SCO4280, Reductase in Streptomyces coelicolor

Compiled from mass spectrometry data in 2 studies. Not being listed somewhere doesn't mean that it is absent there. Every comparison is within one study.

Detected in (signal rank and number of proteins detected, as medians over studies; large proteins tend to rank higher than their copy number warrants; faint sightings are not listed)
- cultured cells | no. 1000 of 2000 (1 study)

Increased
- Streptomyces coelicolor colonies grown on SFM agar; strain 9H1A vs wild type: 1.7× (n=3)
- Streptomyces coelicolor A3(2) scbA deletion strains grown on solid 79NG medium; atrA overexpression vs empty vector, both in scbA deletion strain, 27 h: 15× (n=3)